Cetn2 (Centrin 2) in Rattus norvegicus

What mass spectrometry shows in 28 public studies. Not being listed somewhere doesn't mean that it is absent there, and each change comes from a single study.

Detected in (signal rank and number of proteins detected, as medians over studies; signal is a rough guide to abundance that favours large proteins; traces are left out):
neurointermediate lobe of pituitary [rank 600 of 7400 (2 studies, 500 to 700)]
visual cortex [rank 790 of 1900 (1 study)]
ependymal cells [rank 660 of 1100 (1 study)]
frontal cortex [rank 1600 of 5800 (2 studies, 1400 to 1700)]
brain [rank 1600 of 5200 (2 studies, 1300 to 2000)]
cerebral cortex [rank 1500 of 3900 (1 study)]
heart primordium [rank 2500 of 7200 (1 study)]
medial amygdala [rank 2100 of 4500 (1 study)]
cultured neuronal cells [rank 2400 of 6300 (1 study)]
hippocampus [rank 2200 of 4600 (8 studies, middle half 1800 to 2400)]
glomerulus [rank 2600 of 6200 (1 study)]
medial prefrontal cortex [rank 2300 of 4500 (1 study)]
neocortex [rank 2000 of 3300 (1 study)]
heart [rank 2500 of 4400 (2 studies, 1200 to 3700)]
cortical neurons [rank 3100 of 4700 (1 study)]
trigeminal ganglion [rank 3100 of 4800 (1 study)]
primitive heart tube [rank 3800 of 7100 (1 study)]
INS-1 cells [rank 3300 of 5000 (1 study)]
kidney tubules [rank 4000 of 5900 (1 study)]
bone marrow mesenchymal stromal cells [rank 4800 of 7300 (1 study)]
INS-1E cells [rank 7000 of 10000 (1 study)]

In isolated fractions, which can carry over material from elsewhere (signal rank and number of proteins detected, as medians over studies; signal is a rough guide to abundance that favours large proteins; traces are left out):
frontal cortex, synaptosomes [rank 1600 of 6700 (1 study)]

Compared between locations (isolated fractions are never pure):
membrane fraction vs total lysate [Rattus norvegicus INS-1E cells]: 3x higher (n=3)
nucleus vs total lysate [Rattus norvegicus INS-1E cells]: 2.7x higher (n=3)